Title: Death effector domain-containing protein (DEDD), Homo sapiens

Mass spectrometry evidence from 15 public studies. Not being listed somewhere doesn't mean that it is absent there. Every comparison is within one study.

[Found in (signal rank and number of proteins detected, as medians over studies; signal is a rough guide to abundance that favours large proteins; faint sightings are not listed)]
  D283 Med cells — rank 6300 of 9600 (1 study)

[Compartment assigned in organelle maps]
  nucleus, including speckles — HCC827 cells, MCF7 cells, NCI-H322 cells, U251 cells
  nucleus — NCI-H1975 cells, NCI-H2009 cells

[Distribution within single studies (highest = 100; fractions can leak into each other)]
  LCC2 cells 100, HCC1937 cells 71, MCF7 cells 65, HCC70 cells 65, down to HCC1569 cells 46
  T47D cells 100, HCC1143 cells 77, HCC38 cells 74, MCF7 cells 71, down to SUM149PT cells 53

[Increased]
  MLN4924 (2 µM, 6 h) vs DMSO — human HEK293T cells — quantified only in MLN4924 6 h (n=3)
  MLN4924 (2 µM, 24 h) vs DMSO — human HEK293T cells — quantified only in MLN4924 24 h (n=3)
  8 uM Bortezomib (4 h) vs untreated, proliferative cells — human IMR90 lung fibroblasts — 2-fold (n=4)

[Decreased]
  riboflavin-deficient vs 1 µM riboflavin medium, 96 h — human A375 melanoma cells — 1.8-fold (n=5)
  Torin vs DMSO — cultured human cells (FamC set) — 1.4-fold (n=4)
  NDUFB10 knockout vs wild type — human HEK293T cells — 1.5-fold (n=3)
  wheldone (1 µM, 24 h) vs DMSO — human OV231 ovarian cancer cells — 1.7-fold (n=3)

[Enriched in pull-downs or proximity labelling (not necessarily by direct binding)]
  FlagBirA*-FBXO38 BioID vs FlagBirA* alone — streptavidin BioID pull-downs from human Flp-In T-REx 293 cells — 100-fold (n=2)

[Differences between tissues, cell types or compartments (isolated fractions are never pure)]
  nucleus vs cytosol, resting cells — Homo sapiens CD4+ T cells — 4.8-fold higher (n=3)

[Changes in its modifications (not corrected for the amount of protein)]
  S182 phosphorylation (O75618): cisplatin for 24 h vs untreated, V5 control cells — human OVCAR5 ovarian cancer cells — 2.6-fold lower (n=4)
  S182 phosphorylation (O75618): vvDD-IL2 vaccinia virus infection vs mock — human PANC-1 pancreatic carcinoma cells — 1.5-fold lower (n=4)
  S9 phosphorylation (O75618): 10% serum (10 min) vs untreated — human BT-474 cells — 2.8-fold higher (n=4)
  T184 phosphorylation (O75618): vvDD-IL2 vaccinia virus infection vs mock — human PANC-1 pancreatic carcinoma cells — 1.5-fold lower (n=4)